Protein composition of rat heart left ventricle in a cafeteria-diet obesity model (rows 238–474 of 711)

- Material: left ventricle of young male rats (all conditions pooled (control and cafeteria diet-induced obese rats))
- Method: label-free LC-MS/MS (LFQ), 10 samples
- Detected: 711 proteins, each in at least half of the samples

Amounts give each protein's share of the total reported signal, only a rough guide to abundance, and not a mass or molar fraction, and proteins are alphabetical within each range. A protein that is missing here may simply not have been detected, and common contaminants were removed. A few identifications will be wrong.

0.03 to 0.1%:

| gene name | description |
| --- | --- |
| Bdh1 | D-beta-hydroxybutyrate dehydrogenase, mitochondrial |
| Cat | Catalase |
| Cp | Ceruloplasmin |
| Eci2 | Enoyl-CoA delta isomerase 2 |
| Igh-1a | Ig gamma-2B chain C region |

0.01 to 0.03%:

| gene name | name |
| --- | --- |
| Ablim1 | Actin-binding LIM protein 1 |
| Acad9 | Complex I assembly factor ACAD9, mitochondrial |
| Acta1 | Actin, alpha skeletal muscle |
| Adssl1 | Adenylosuccinate synthetase isozyme 1 |
| Afm | Afamin |
| Agl | Glycogen debranching enzyme |
| Aifm1 | Apoptosis-inducing factor 1, mitochondrial |
| Ak2 | Adenylate kinase 2, mitochondrial |
| Aldh9a1 | 4-trimethylaminobutyraldehyde dehydrogenase |
| Anxa2 | Annexin A2 |
| Apobec2 |  |
| Apoe | Apolipoprotein E |
| Aprt | Adenine phosphoribosyltransferase |
| Arhgdia | Rho GDP-dissociation inhibitor 1 |
| Atic | Bifunctional purine biosynthesis protein ATIC |
| Atp5f1d | ATP synthase F(1) complex subunit delta, mitochondrial |
| Bckdha | 2-oxoisovalerate dehydrogenase subunit alpha, mitochondrial |
| Bckdhb | 2-oxoisovalerate dehydrogenase subunit beta, mitochondrial |
| Blvrb |  |
| Bsg | Basigin |
| Calr | Calreticulin |
| Capza2 | F-actin-capping protein subunit alpha-2 |
| Capzb | F-actin-capping protein subunit beta |
| Cav1 | Caveolin-1 |
| Cavin2 | Caveolae-associated protein 2 |
| Cd36 | Platelet glycoprotein 4 |
| Cfl1 | Cofilin-1 |
| Chchd10 | Coiled-coil-helix-coiled-coil-helix domain containing 10 |
| Chchd2 |  |
| Chchd3 | Coiled-coil-helix-coiled-coil-helix domain containing 3 |
| Cisd1 | CDGSH iron-sulfur domain-containing protein 1 |
| Cltc | Clathrin heavy chain 1 |
| Col6a1 | Collagen alpha-1(VI) chain |
| Coq8a | Atypical kinase COQ8A, mitochondrial |
| Cox6a2 | Cytochrome c oxidase subunit 6A2, mitochondrial |
| Cox7a2 | Cytochrome c oxidase subunit 7A2, mitochondrial |
| Cpt1b | Carnitine O-palmitoyltransferase 1, muscle isoform |
| Crp | C-reactive protein |
| Ctnna1 | Catenin alpha-1 |
| Ctsd | Cathepsin D |
| D3Z874 |  |
| Dbt | Dihydrolipoamide acetyltransferase component of pyruvate dehydrogenase complex |
| Dcn | Decorin |
| Ddt | D-dopachrome decarboxylase |
| Dhrs4 | Dehydrogenase/reductase SDR family member 4 |
| Dmd | Dystrophin |
| Dpysl2 | Dihydropyrimidinase-related protein 2 |
| Dstn | Destrin |
| Dynll2 | Dynein light chain 2, cytoplasmic |
| Ehd1 | EH domain-containing protein 1 |
| Ehd2 | EH domain-containing protein 2 |
| Eif4a2 | Eukaryotic initiation factor 4A-II |
| Fabp5 | Fatty acid-binding protein 5 |
| Fetub | Fetuin-B |
| Fgb | Fibrinogen beta chain |
| Fgg | Fibrinogen gamma chain |
| Fkbp1a | Peptidyl-prolyl cis-trans isomerase FKBP1A |
| Fkbp3 | Peptidyl-prolyl cis-trans isomerase |
| Flnc | Filamin-C |
| Fth1 | Ferritin heavy chain |
| Gcsh | Glycine cleavage system H protein, mitochondrial |
| Gda | Guanine deaminase |
| Gdi2 | Rab GDP dissociation inhibitor beta |
| Glo1 | Lactoylglutathione lyase |
| Glud1 | Glutamate dehydrogenase 1, mitochondrial |
| Grpel1 | GrpE protein homolog 1, mitochondrial |
| Grtp1 |  |
| Gyg1 | Glycogenin-1 |
| Hibch | 3-hydroxyisobutyryl-CoA hydrolase, mitochondrial |
| Hint1 | Adenosine 5'-monophosphoramidase HINT1 |
| Hk1 | Hexokinase-1 |
| Hnrnpa2b1 | Heterogeneous nuclear ribonucleoproteins A2/B1 |
| Hnrnpk | Heterogeneous nuclear ribonucleoprotein K |
| Hprt1 | Hypoxanthine-guanine phosphoribosyltransferase |
| Hrc | Histidine rich calcium binding protein |
| Hrg | Histidine-rich glycoprotein |
| Hsdl2 | Hydroxysteroid dehydrogenase-like protein 2 |
| Hspb2 | Heat shock protein beta-2 |
| Hspb7 | Heat shock protein beta-7 |
| Hspg2 | Heparan sulfate proteoglycan 2 |
| Idh3B | Isocitrate dehydrogenase [NAD] subunit beta, mitochondrial |
| Idh3g | Isocitrate dehydrogenase [NAD] subunit gamma 1, mitochondrial |
| Ivd | Isovaleryl-CoA dehydrogenase, mitochondrial |
| Kng1l1 | T-kininogen 2 |
| Lamb1 | Laminin subunit beta-1 |
| Letm1 | Mitochondrial proton/calcium exchanger protein |
| Lum | Lumican |
| Macrod1 | ADP-ribose glycohydrolase MACROD1 |
| Map4 | Microtubule-associated protein 4 |
| Mccc1 | Methylcrotonoyl-CoA carboxylase subunit alpha, mitochondrial |
| Mccc2 | Methylcrotonoyl-CoA carboxylase beta chain, mitochondrial |
| Mif | Macrophage migration inhibitory factor |
| Mlip | Muscular LMNA-interacting protein |
| Mrps36 |  |
| Msn | Moesin |
| Myh9 | Myosin-9 |
| Naca | Nascent polypeptide associated complex subunit alpha |
| Ndufa11 | NADH dehydrogenase [ubiquinone] 1 alpha subcomplex subunit 11 |
| Ndufa12 | NADH dehydrogenase [ubiquinone] 1 alpha subcomplex subunit 12 |
| Ndufa3 | NADH dehydrogenase [ubiquinone] 1 alpha subcomplex subunit 3 |
| Ndufa6 | NADH dehydrogenase [ubiquinone] 1 alpha subcomplex subunit 6 |
| Ndufb1 | NADH dehydrogenase [ubiquinone] 1 beta subcomplex subunit 1 |
| Ndufb11 | NADH dehydrogenase [ubiquinone] 1 beta subcomplex subunit 11, mitochondrial |
| Ndufb4 | NADH dehydrogenase [ubiquinone] 1 beta subcomplex subunit 4 |
| Ndufb5 | NADH dehydrogenase [ubiquinone] 1 beta subcomplex subunit 5, mitochondrial |
| Ndufb7 | NADH dehydrogenase [ubiquinone] 1 beta subcomplex subunit 7 |
| Ndufb9 | NADH dehydrogenase [ubiquinone] 1 beta subcomplex subunit 9 |
| Ndufc2 | NADH dehydrogenase [ubiquinone] 1 subunit C2 |
| Ndufs7 |  |
| Nid1 | Nidogen 1 |
| Npepps | Aminopeptidase |
| P4hb | Protein disulfide-isomerase |
| Pcca | Propionyl-CoA carboxylase alpha chain, mitochondrial |
| Pccb |  |
| Pdhx | Dihydrolipoamide acetyltransferase component of pyruvate dehydrogenase complex |
| Pdia3 | Protein disulfide-isomerase A3 |
| Pdk1 | [Pyruvate dehydrogenase (acetyl-transferring)] kinase isozyme 1, mitochondrial |
| Pdk2 | [Pyruvate dehydrogenase (acetyl-transferring)] kinase isozyme 2, mitochondrial |
| Pfn1 | Profilin-1 |
| Phb1 | Prohibitin 1 |
| Phb2 | Prohibitin-2 |
| Ppa2 | inorganic diphosphatase |
| Ppp1cb | Serine/threonine-protein phosphatase PP1-beta catalytic subunit |
| Ppp2ca/Ppp2cb | Serine/threonine-protein phosphatase 2A catalytic subunit alpha isoform |
| Ppp2r1a | Protein phosphatase 2 scaffold subunit A alpha |
| Psap | Prosaposin |
| Psme1 | Proteasome activator complex subunit 1 |
| Q9JJ49 | Titin |
| Rplp2 | Large ribosomal subunit protein P2 |
| Rpsa | Small ribosomal subunit protein uS2 |
| Serpina3l | Serpin family A member 3N |
| Serpinc1 | Antithrombin-III |
| Sh3bgr | SH3 domain-binding glutamic acid-rich-like protein |
| Slc25a11 | Mitochondrial 2-oxoglutarate/malate carrier protein |
| Slc25a12 | Electrogenic aspartate/glutamate antiporter SLC25A12, mitochondrial |
| Slc25a5 | ADP/ATP translocase 2 |
| Slc4a1 | Band 3 anion transport protein |
| Smpx | Small muscular protein |
| Smyd1 | [histone H3]-lysine(4) N-trimethyltransferase |
| Sorbs1 | Sorbin and SH3 domain containing 1 |
| Sorbs2 | Sorbin and SH3 domain-containing protein 2 |
| Sptb | Spectrin beta chain |
| Synpo2 | Synaptopodin-2 |
| Tagln2 | Transgelin-2 |
| Tgm2 | Protein-glutamine gamma-glutamyltransferase 2 |
| Timm13 | Mitochondrial import inner membrane translocase subunit Tim13 |
| Timm8a | Mitochondrial import inner membrane translocase subunit Tim8 A |
| Tmod1 | Tropomodulin-1 |
| Tmsb4x | Thymosin beta-4 |
| Tns1 | Tensin 1 |
| Tpt1 | Translationally-controlled tumor protein |
| Ttn | Titin |
| Ttr | Transthyretin |
| Tuba1b | Tubulin alpha-1B chain |
| Uqcrq | Cytochrome b-c1 complex subunit 8 |
| Vdac2 | Non-selective voltage-gated ion channel VDAC2 |
| Vim | Vimentin |
| Ywhag | 14-3-3 protein gamma |
| Ywhah | 14-3-3 protein eta |
| Ywhaz | 14-3-3 protein zeta/delta |

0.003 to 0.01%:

| gene name | protein |
| --- | --- |
| Actn1 | Alpha-actinin-1 |
| Actn4 | Alpha-actinin-4 |
| Ak3 | GTP:AMP phosphotransferase AK3, mitochondrial |
| Aldh4a1 | Delta-1-pyrroline-5-carboxylate dehydrogenase, mitochondrial |
| Aldh5a1 | Succinate-semialdehyde dehydrogenase, mitochondrial |
| Aldh7a1 | Alpha-aminoadipic semialdehyde dehydrogenase |
| Ambp | Protein AMBP |
| Apoc3 | Apolipoprotein C-III |
| Apoo | MICOS complex subunit |
| C4 | Complement C4 |
| Cavin4 | Caveolae-associated protein 4 |
| Cbr1 | Carbonyl reductase [NADPH] 1 |
| Cfl2 | Cofilin 2 |
| Clybl | Citramalyl-CoA lyase, mitochondrial |
| Cmbl | Carboxymethylenebutenolidase homolog |
| Col6a2 | Collagen type VI alpha 2 chain |
| Cox6a1 | Cytochrome c oxidase subunit 6A1, mitochondrial |
| Cstb | Cystatin-B |
| Dnpep | Aspartyl aminopeptidase |
| Eef1g | Elongation factor 1-gamma |
| Ehd4 | EH-domain containing 4 |
| Fahd2a | Oxaloacetate tautomerase Fahd2a, mitochondrial |
| Fam162a | Protein FAM162A |
| Ftl1/Ripor2 | Ferritin light chain 1 |
| Gdi1 | Rab GDP dissociation inhibitor alpha |
| Glrx5 | Glutaredoxin-related protein 5, mitochondrial |
| Gpd1 | Glycerol-3-phosphate dehydrogenase [NAD(+)], cytoplasmic |
| Gys1 | Glycogen [starch] synthase, muscle |
| Hba-a3 | Hemoglobin alpha, adult chain 3 |
| Hint2 | Histidine triad nucleotide binding protein 2 |
| Hist2h3c2 | Histone H3 |
| Hmgb1 | High mobility group protein B1 |
| Hnrnpa3 | Heterogeneous nuclear ribonucleoprotein A3 |
| Hspa4 | Heat shock 70 kDa protein 4 |
| Inhca | Inhibitor of carbonic anhydrase |
| Itih3 | Inter-alpha-trypsin inhibitor heavy chain H3 |
| Itih4 | Inter-alpha-inhibitor H4 heavy chain |
| Jup | Junction plakoglobin |
| Lamb2 | Laminin subunit beta-2 |
| Lrpprc | Leucine-rich PPR motif-containing protein, mitochondrial |
| Macf1 | Microtubule-actin cross-linking factor 1 |
| Mmut | Methylmalonyl-CoA mutase, mitochondrial |
| Mpc2 | Mitochondrial pyruvate carrier 2 |
| Mpst | 3-mercaptopyruvate sulfurtransferase |
| Mt-co1 | Cytochrome c oxidase subunit 1 |
| Mt-nd5 | NADH-ubiquinone oxidoreductase chain 5 |
| Mtch2 | Mitochondrial carrier homolog 2 |
| Myl6 | Myosin light polypeptide 6 |
| Ndufa7 | NADH dehydrogenase [ubiquinone] 1 alpha subcomplex subunit 7 |
| Ndufb2 |  |
| Ndufb6 |  |
| Ndufv3 | MIPP65 |
| Nit2 | Omega-amidase NIT2 |
| Ogn | Mimecan |
| Opa1 | Dynamin-like GTPase OPA1, mitochondrial |
| Pdlim1 | PDZ and LIM domain protein 1 |
| Prkar1a | cAMP-dependent protein kinase type I-alpha regulatory subunit |
| Ptgr1 | Prostaglandin reductase 1 |
| Rmdn1 | Regulator of microtubule dynamics protein 1 |
| Rplp1 | Large ribosomal subunit protein P1 |
| Slc25a13 | Electrogenic aspartate/glutamate antiporter SLC25A13, mitochondrial |
| Slc25a20 | Mitochondrial carnitine/acylcarnitine carrier protein |
| Spta1 | Spectrin alpha chain, erythrocytic 1 |
| Stip1 | Stress-induced-phosphoprotein 1 |
| Timm9 | Mitochondrial import inner membrane translocase subunit Tim9 |
| Tln1 | Talin 1 |
| Tpm4 | Tropomyosin alpha-4 chain |
| Txnrd2 | Thioredoxin reductase 2, mitochondrial |
| Uba1 | Ubiquitin-like modifier-activating enzyme 1 |
| Ugp2 | UTP--glucose-1-phosphate uridylyltransferase |
| Vtn | Vitronectin |
| Wdr1 | WD repeat-containing protein 1 |